## Proteome of wild-type Drosophila melanogaster male accessory glands from unmated males (rows 1–317 of 1587)

The accessory glands are paired secretory organs of the male fruit fly reproductive tract that produce most seminal fluid proteins. They consist of numerous main cells and a small number of secondary cells with large dense-core granules. Glands were dissected from adult wild-type males that had not mated.

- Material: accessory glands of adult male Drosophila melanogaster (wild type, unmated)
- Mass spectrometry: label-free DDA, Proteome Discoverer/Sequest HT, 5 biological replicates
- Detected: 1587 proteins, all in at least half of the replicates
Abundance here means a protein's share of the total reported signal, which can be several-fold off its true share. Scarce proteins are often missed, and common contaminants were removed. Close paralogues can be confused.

1. Acp36DE Accessory gland protein 36DE, isoform B; 32%
2. CG17097 AB hydrolase-1 domain-containing protein; 12%
3. SP Accessory gland-specific peptide 70A; 3.8%
4. Mst57Da Accessory gland-specific peptide 57Da; 3.4%
5. Acp53C14b ACP53C14B; 3.1%
6. CG17093 GH11711p; 2.8%
7. Acp53Ea Accessory gland protein Acp53Ea; 2.7%
8. Spn3 Serpin 38F, isoform A; 1.2%
9. Acp26Aa Accessory gland-specific peptide 26Aa; 0.94%
10. CG2943 ER membrane protein complex subunit 1; 0.92%
11. Dmel\CG17472 GEO08953p1; 0.83%
12. Pdi Protein disulfide-isomerase; 0.76%
13. Spn2 Serpin 28F; 0.73%
14. CG30395 Uncharacterized protein; 0.73%
15. lectin-46Ca Lectin-46Ca; 0.7%
16. CG31883 Uncharacterized protein; 0.64%
17. mfas Midline fasciclin, isoform C; 0.56%
18. CG14061 Aquarius; 0.56%
19. Pgm1 Phosphoglucomutase 1; 0.53%
20. lectin-46Cb AT03573p; 0.49%
21. Acp76A Accessory gland protein Acp76A; 0.49%
22. Hsc70-3 Endoplasmic reticulum chaperone BiP; 0.46%
23. Acp53C14a ACP53C14A; 0.44%
24. sesB ADP,ATP carrier protein; 0.41%
25. CG14034 Uncharacterized protein, isoform B; 0.37%
26. lectin-29Ca Lectin-29Ca; 0.33%
27. Gp93 Heat shock protein 83; 0.33%
28. CG31680 Uncharacterized protein; 0.32%
29. eEF1alpha1 Elongation factor 1-alpha 1; 0.31%
30. CG9997 Uncharacterized protein, isoform A; 0.29%
31. porin Voltage-dependent anion-selective channel; 0.26%
32. lectin-30A IP20609p; 0.26%
33. BG642163 BG642163, isoform A; 0.24%
34. Dmel\CG34130 trypsin; 0.24%
35. Sfp79B GEO11741p1; 0.23%
36. pAbp Polyadenylate-binding protein; 0.23%
37. Est-6 Esterase-6; 0.22%
38. RpS3 Small ribosomal subunit protein uS3; 0.22%
39. RpL4 Large ribosomal subunit protein uL4; 0.22%
40. CG34002 SCP domain-containing protein; 0.22%
41. Dmel\CG31659 IP07407p; 0.22%
42. RpS3A Small ribosomal subunit protein eS1; 0.21%
43. His4 Histone H4; 0.2%
44. CG33303 Dolichyl-diphosphooligosaccharide--protein glycosyltransferase subunit 1; 0.2%
45. blw ATP synthase subunit alpha, mitochondrial; 0.19%
46. CG31418 Uncharacterized protein; 0.19%
47. CtsK2 GH01592p; 0.19%
48. RpS16 Small ribosomal subunit protein uS9; 0.18%
49. Sfp70A4 GEO11768p1; 0.18%
50. CG6370 Dolichyl-diphosphooligosaccharide--protein glycosyltransferase subunit 2; 0.18%
51. RpS9 40S ribosomal protein S9; 0.18%
52. RpS4 Small ribosomal subunit protein eS4; 0.18%
53. CG6690 Sulfhydryl oxidase; 0.18%
54. Spn77Bb Serpin 77Bb; 0.17%
55. CG6071 Aminopeptidase; 0.17%
56. RpL7A 60S ribosomal protein L7a; 0.17%
57. Ost48 Dolichyl-diphosphooligosaccharide--protein glycosyltransferase 48 kDa subunit; 0.17%
58. CG11455 Complex I-15 kDa; 0.17%
59. eEF2 Eukaryotic translation elongation factor 2; 0.17%
60. Sfp26Ad HDC01001; 0.17%
61. CG31419 Secreted protein; 0.16%
62. Sfp78E Seminal fluid protein 78E, isoform B; 0.16%
63. RpS8 40S ribosomal protein S8; 0.15%
64. alphaTub84D Tubulin alpha-3 chain; 0.15%
65. CG17843 Sulfhydryl oxidase; 0.15%
66. RpL18A Large ribosomal subunit protein eL20; 0.14%
67. regucalcin Regucalcin homologue; 0.14%
68. Hsc70-4 Heat shock 70 kDa protein cognate 4; 0.14%
69. RpL13 Large ribosomal subunit protein eL13; 0.14%
70. Acp GH10507p; 0.14%
71. RpLP0 Large ribosomal subunit protein uL10; 0.14%
72. CG42564 SCP domain-containing protein; 0.14%
73. CG30488 Antares, isoform A; 0.13%
74. RpS6 Small ribosomal subunit protein eS6; 0.13%
75. Spn75F Male accessory gland protein; 0.13%
76. SP191 AT20289p; 0.13%
77. Sar1 small monomeric GTPase; 0.13%
78. RpS14b Small ribosomal subunit protein uS11B; 0.13%
79. RpL5 Large ribosomal subunit protein uL18; 0.13%
80. RpS13 Small ribosomal subunit protein uS15; 0.12%
81. Atpalpha Sodium/potassium-transporting ATPase subunit alpha; 0.12%
82. RpS11 Small ribosomal subunit protein uS17; 0.12%
83. RpS15Aa Small ribosomal subunit protein uS8A; 0.12%
84. ERp60 Protein disulfide-isomerase; 0.12%
85. alphaCop Coatomer subunit alpha; 0.12%
86. Glt Glutactin; 0.12%
87. CG31145 Uncharacterized protein, isoform G; 0.12%
88. RpS17 Small ribosomal subunit protein eS17; 0.12%
89. Adh Alcohol dehydrogenase; 0.12%
90. Rack1 Small ribosomal subunit protein RACK1; 0.11%
91. CG30438 UDP-glucuronosyltransferase; 0.11%
92. alpha-Man-IIb Alpha-mannosidase; 0.11%
93. CG2852 Peptidyl-prolyl cis-trans isomerase; 0.1%
94. ergic53 Ergic53, isoform A; 0.1%
95. RpL14 Large ribosomal subunit protein eL14; 0.1%
96. RpL8 Large ribosomal subunit protein uL2; 0.1%
97. RpS7 Small ribosomal subunit protein eS7; 0.099%
98. CG31413 Sulfhydryl oxidase; 0.099%
99. RpL10 Ribosomal protein L10, isoform E; 0.099%
100. RpL22 Large ribosomal subunit protein eL22; 0.098%
101. RpL3 Large ribosomal subunit protein uL3; 0.097%
102. His2B Histone H2B; 0.097%
103. RpS2 40S ribosomal protein S2; 0.097%
104. RpL27A 60S ribosomal protein L27a; 0.097%
105. RpL27 60S ribosomal protein L27; 0.097%
106. Acp29AB Accessory gland protein Acp29AB; 0.095%
107. RpL13A Large ribosomal subunit protein uL13; 0.094%
108. RpS25 Small ribosomal subunit protein eS25; 0.094%
109. Dmel\CG5162 FI01450p; 0.094%
110. RpL23A FI01658p; 0.092%
111. CHOp24 CHOp24, isoform A; 0.091%
112. RpL7 Ribosomal protein L7, isoform B; 0.091%
113. Sec63 RE14391p; 0.089%
114. RpL15 Large ribosomal subunit protein eL15; 0.089%
115. CG15116 Glutathione peroxidase; 0.088%
116. RpL6 60S ribosomal protein L6; 0.087%
117. CG32985 Uncharacterized protein; 0.086%
118. p24-2 LP01981p; 0.084%
119. RpS19a Small ribosomal subunit protein eS19A; 0.084%
120. bai Transmembrane emp24 domain-containing protein bai; 0.083%
121. Ca-P60A Calcium-transporting ATPase; 0.083%
122. RpS18 Small ribosomal subunit protein uS13; 0.081%
123. ATPsynbeta ATP synthase subunit beta, mitochondrial; 0.08%
124. Argk Arginine kinase; 0.08%
125. RpL10Ab Large ribosomal subunit protein uL1; 0.08%
126. Dmel\CG34033 HDC05479; 0.079%
127. ERp44 Endoplasmic reticulum protein 44, isoform A; 0.078%
128. Alp4 Alkaline phosphatase 4; 0.077%
129. Acp62F Accessory gland protein Acp62F; 0.077%
130. RpL24 Large ribosomal subunit protein eL24; 0.075%
131. alpha-Spec Spectrin alpha chain; 0.075%
132. CG43147 Uncharacterized protein, isoform B; 0.075%
133. RpL32 Large ribosomal subunit protein eL32; 0.074%
134. RpL9 Large ribosomal subunit protein uL6; 0.074%
135. NUCB1 Nucleobindin 1; 0.074%
136. RpL19 Large ribosomal subunit protein eL19; 0.074%
137. Cnx99A Calnexin 99A, isoform A; 0.074%
138. RpL21 60S ribosomal protein L21; 0.073%
139. RpL23 Large ribosomal subunit protein uL14; 0.072%
140. CG15117 Beta-glucuronidase; 0.07%
141. CG15635 Basic proline-rich protein-like; 0.069%
142. RpL26 GEO07453p1; 0.068%
143. awd Nucleoside diphosphate kinase; 0.068%
144. alt Aluminum tubes, isoform G; 0.068%
145. CG13759 Arylalkylamine N-acetyltransferase-like 7, isoform A; 0.067%
146. RpL18 Large ribosomal subunit protein eL18; 0.067%
147. RpS10b Small ribosomal subunit protein eS10B; 0.067%
148. His3.3A Histone H3.3A; 0.066%
149. TER94 Transitional endoplasmic reticulum ATPase TER94; 0.066%
150. Trp1 Translocation protein SEC62; 0.064%
151. CG11598 Lipase; 0.064%
152. CG17242 trypsin; 0.064%
153. RpS27 40S ribosomal protein S27; 0.064%
154. RpS23 40S ribosomal protein S23; 0.063%
155. beta'COP Coatomer subunit beta'; 0.062%
156. CG2918 EG:25E8.1 protein; 0.061%
157. Ugt35b UDP-glucuronosyltransferase; 0.061%
158. Spn42Dd Serine protease inhibitor 42Dd; 0.061%
159. COX5A Cytochrome c oxidase subunit 5A, mitochondrial; 0.06%
160. ATPsyngamma ATP synthase subunit gamma, mitochondrial; 0.06%
161. eIF4A Eukaryotic initiation factor 4A; 0.06%
162. eEF1gamma Elongation factor 1-gamma; 0.059%
163. RpL11 Large ribosomal subunit protein uL5; 0.059%
164. RpS5a Small ribosomal subunit protein uS7A; 0.058%
165. Mpcp2 Phosphate carrier protein, mitochondrial; 0.058%
166. Cpr NADPH--cytochrome P450 reductase; 0.057%
167. RpL28 Large ribosomal subunit protein eL28; 0.057%
168. Spase25 Signal peptidase complex subunit 2; 0.056%
169. Act42A Actin-42A; 0.056%
170. RpL30 60S ribosomal protein L30; 0.055%
171. LanB2 Laminin subunit gamma-1; 0.053%
172. Ggt-1 Gamma-glutamyl transpeptidase, isoform A; 0.053%
173. CG11608 Lipase; 0.053%
174. twr Signal peptidase complex catalytic subunit SEC11; 0.053%
175. Spn77Bc GH21475p; 0.052%
176. Dp1 Dodeca-satellite-binding protein 1, isoform A; 0.052%
177. CG30291 CDK5RAP3 protein homolog; 0.052%
178. RpS20 Small ribosomal subunit protein uS10; 0.052%
179. Sfp53D GEO11767p1; 0.051%
180. Obp56f IP02289p; 0.05%
181. Ostgamma GH11935p; 0.05%
182. Srp68 Signal recognition particle subunit SRP68; 0.05%
183. Idh Isocitrate dehydrogenase; 0.05%
184. Sfp24F Seminal fluid protein 24F; 0.05%
185. Dmel\CG12828 MIP11594p; 0.048%
186. Ald Fructose-bisphosphate aldolase; 0.047%
187. gammaCop Coatomer subunit gamma; 0.047%
188. Mlc2 Myosin regulatory light chain 2; 0.046%
189. Aldh Aldehyde dehydrogenase; 0.046%
190. UQCR-C1 Mitochondrial-processing peptidase subunit beta; 0.045%
191. CG11112 Uncharacterized protein; 0.044%
192. RpL12 60S ribosomal protein L12; 0.044%
193. Dmel\CG10029 MIP10555p; 0.044%
194. Sec61alpha DSec61alpha; 0.044%
195. Psa Puromycin-sensitive aminopeptidase; 0.043%
196. Tkt transketolase; 0.043%
197. RpLP1 Large ribosomal subunit protein P1; 0.043%
198. vkg Viking, isoform A; 0.043%
199. Tapdelta Signal sequence receptor subunit delta; 0.042%
200. LanA Laminin subunit alpha; 0.042%
201. RpS26 Small ribosomal subunit protein eS26; 0.042%
202. lva Lava lamp, isoform D; 0.042%
203. Nplp2 Neuropeptide-like 2, isoform C; 0.041%
204. RpS12 Small ribosomal subunit protein eS12; 0.041%
205. Obp51a Odorant binding protein c; 0.04%
206. Col4a1 Collagen alpha-1(IV) chain; 0.04%
207. RpS29 40S ribosomal protein S29; 0.039%
208. Spn28B Serpin 28B, isoform A; 0.039%
209. Sfp35C RT04067p; 0.039%
210. CG3214 NADH dehydrogenase [ubiquinone] 1 alpha subcomplex subunit 12; 0.039%
211. Hsp83 Heat shock protein 83; 0.038%
212. CG32199 Procollagen-proline 4-dioxygenase; 0.038%
213. Dmel\CG10041 FI16631p1; 0.038%
214. UQCR-C2 AT02348p; 0.037%
215. Pyk Pyruvate kinase; 0.037%
216. Ar1 Aldo-keto reductase 1B; 0.037%
217. Dmel\CG1486 Pyridoxal-dependent decarboxylase domain-containing protein 1; 0.037%
218. Uggt UDP-glucose:glycoprotein glucosyltransferase; 0.037%
219. CG42818 Uncharacterized protein; 0.036%
220. l(2)03709 Prohibitin; 0.036%
221. gho Secretory 24CD, isoform C; 0.036%
222. SrpRalpha Signal recognition particle receptor subunit alpha homolog; 0.036%
223. ATPsynB ATP synthase subunit b, mitochondrial; 0.036%
224. GCS2alpha Glucosidase II subunit alpha; 0.036%
225. CaBP1 Protein disulfide-isomerase A6 homolog; 0.036%
226. Chc Clathrin heavy chain; 0.035%
227. sta Small ribosomal subunit protein uS2; 0.035%
228. Mgat1 Alpha1,3-mannose beta1,2-N-acetylglucosaminyltransferase 1; 0.035%
229. RpL31 Large ribosomal subunit protein eL31; 0.035%
230. Rpn1 26S proteasome non-ATPase regulatory subunit 2; 0.034%
231. Got2 Aspartate aminotransferase; 0.034%
232. betaCOP Coatomer subunit beta; 0.034%
233. Gld Glucose dehydrogenase [FAD, quinone]; 0.034%
234. P5CDh1 Multifunctional fusion protein; 0.034%
235. Lam Lamin Dm0; 0.034%
236. eIF3a Eukaryotic translation initiation factor 3 subunit A; 0.033%
237. NTPase nucleoside diphosphate phosphatase; 0.033%
238. Hmu Adipocyte plasma membrane-associated protein Hemomucin; 0.033%
239. RpL35A 60S ribosomal protein L35a; 0.033%
240. COX7A Cytochrome c oxidase subunit 7A, mitochondrial; 0.033%
241. betaTub56D Tubulin beta-1 chain; 0.033%
242. CG10664 Cytochrome c oxidase subunit 4, isoform A; 0.033%
243. ATPsyn-d ATP synthase subunit d, mitochondrial; 0.033%
244. RpLP2 Large ribosomal subunit protein P2; 0.033%
245. Prm FI03688p; 0.032%
246. Sfp33A3 GEO13384p1; 0.032%
247. CG1440 Bleomycin hydrolase; 0.032%
248. eEF5 Eukaryotic translation initiation factor 5A; 0.032%
249. PH4alphaNE3 Procollagen-proline 4-dioxygenase; 0.032%
250. CG3640 SCP domain-containing protein; 0.032%
251. CG1648 Uncharacterized protein, isoform B; 0.032%
252. CG43101-RA MIP29410p1; 0.031%
253. Jafrac1 Thioredoxin peroxidase 1, isoform C; 0.031%
254. CG6168 Glutaminyl-peptide cyclotransferase; 0.031%
255. beta-PheRS Phenylalanine--tRNA ligase beta subunit; 0.03%
256. CG11015 Cytochrome c oxidase subunit 5B, isoform A; 0.03%
257. RpL36 60S ribosomal protein L36; 0.03%
258. RpS27A Ubiquitin-ribosomal protein eS31 fusion protein; 0.03%
259. Swim RE01730p; 0.03%
260. p24-1 P24-related-1, isoform A; 0.03%
261. Acsl Acyl-CoA synthetase long-chain, isoform C; 0.03%
262. Tudor-SN Staphylococcal nuclease domain-containing protein 1; 0.03%
263. Sfp51E Seminal fluid protein 51E; 0.029%
264. RpL17 60S ribosomal protein L17; 0.029%
265. cher Cheerio, isoform O; 0.029%
266. TRAM Translocating chain-associated membrane protein; 0.029%
267. LanB1 Laminin subunit beta-1; 0.029%
268. Act57B Actin-57B; 0.029%
269. CG9914 Beta hydroxy acid dehydrogenase 1, isoform A; 0.029%
270. CG44088 Uncharacterized protein; 0.029%
271. Mdh2 Malate dehydrogenase; 0.028%
272. ATPsynO ATP synthase subunit O, mitochondrial; 0.028%
273. Mcad Medium-chain specific acyl-CoA dehydrogenase, mitochondrial; 0.028%
274. CG4389 Enoyl-CoA hydratase; 0.028%
275. ND-MLRQ GEO09626p1; 0.028%
276. shv DnaJ homolog shv; 0.028%
277. OstStt3 Dolichyl-diphosphooligosaccharide--protein glycotransferase; 0.027%
278. Cs1 Probable citrate synthase, mitochondrial; 0.027%
279. CG34129 Male accessory gland protein; 0.027%
280. l(2)37Cc Prohibitin; 0.027%
281. Crc Calreticulin; 0.027%
282. Pgant9 Putative polypeptide N-acetylgalactosaminyltransferase 9; 0.026%
283. CG18231 P4Hc domain-containing protein; 0.026%
284. CG7920 Acetyl-CoA deacylase; 0.026%
285. CG30486 SCP domain-containing protein; 0.026%
286. CG42789 Uncharacterized protein, isoform D; 0.025%
287. larp La-related protein 1; 0.025%
288. CG4174 Uncharacterized protein, isoform D; 0.025%
289. Met75Cb MET75Ca protein; 0.025%
290. Slh Protein sly1 homolog; 0.025%
291. CG18067 Uncharacterized protein, isoform A; 0.025%
292. Acon Aconitate hydratase, mitochondrial; 0.024%
293. Fatp Fatty acid transport protein 1, isoform A; 0.024%
294. Eno 2-phospho-D-glycerate hydro-lyase; 0.024%
295. Ef1beta Eukaryotic translation elongation factor 1 beta, isoform C; 0.024%
296. CG4769 Cytochrome c1, isoform A; 0.024%
297. Gpdh1 Glycerol-3-phosphate dehydrogenase [NAD(+)], cytoplasmic; 0.024%
298. CG1701 Uncharacterized protein, isoform B; 0.023%
299. Ppn Papilin; 0.023%
300. RpL37A Large ribosomal subunit protein eL43; 0.023%
301. SsRbeta Translocon-associated protein subunit beta; 0.023%
302. CG1104 E3 UFM1-protein ligase 1 homolog; 0.022%
303. Vha55 Vacuolar proton pump subunit B; 0.022%
304. Uba1 Ubiquitin-activating enzyme E1; 0.022%
305. Mtpbeta acetyl-CoA C-acyltransferase; 0.022%
306. RpS15 40S ribosomal protein S15; 0.022%
307. Grasp65 Grasp65; 0.022%
308. SrpRbeta Signal recognition particle receptor subunit beta; 0.022%
309. Acp53C14c ACP53C14C; 0.022%
310. Msr-110 Msr-110, isoform C; 0.022%
311. GstS1 Glutathione S-transferase S1; 0.022%
312. BEST:LD29996 GH21273p; 0.021%
313. nrv1 FI04125p; 0.021%
314. CG34034 Uncharacterized protein; 0.021%
315. deltaCOP Coatomer subunit delta; 0.021%
316. Sems Seminase; 0.021%
317. epsilonCOP Coatomer subunit epsilon; 0.021%

Accessory gland proteins such as Acp36DE, CG17097, sex peptide, Mst57Da and the Acp53 family make up the top of the list, together with serpins and lectins that are also part of seminal fluid. Protein disulfide-isomerase, BiP and Gp93 reflect the large secretory load of the gland.